# Bos taurus NDUFAF2, NADH dehydrogenase [ubiquinone] 1 alpha subcomplex assembly factor 2

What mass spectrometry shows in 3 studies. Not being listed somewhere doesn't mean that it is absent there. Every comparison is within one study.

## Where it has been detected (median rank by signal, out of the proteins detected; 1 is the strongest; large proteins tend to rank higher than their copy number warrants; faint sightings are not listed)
* sperm: no. 1100 of 2500 (1 study)
* testis: no. 2800 of 4400 (1 study)
* kidney: no. 3300 of 5200 (1 study)